**Macaca mulatta Fatty acid binding protein 7 (FABP7)**

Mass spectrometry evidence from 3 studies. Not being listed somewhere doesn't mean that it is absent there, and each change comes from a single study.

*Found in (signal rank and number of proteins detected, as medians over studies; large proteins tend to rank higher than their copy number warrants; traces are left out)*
- hippocampus	rank 200 of 5800 (1 study)
- entorhinal cortex	rank 200 of 1300 (1 study)
- primary visual cortex	rank 260 of 1200 (1 study)
- superior temporal gyrus	rank 580 of 6000 (1 study)
- dorsolateral prefrontal cortex	rank 250 of 1100 (1 study)
- hypothalamus	rank 790 of 6100 (1 study)
- frontal pole	rank 950 of 6000 (1 study)
- cerebrospinal fluid	rank 400 of 750 (1 study)
- supramarginal gyrus	rank 1200 of 6200 (1 study)
- skin of back	rank 2800 of 5300 (1 study)
- pituitary gland	rank 3600 of 7200 (1 study)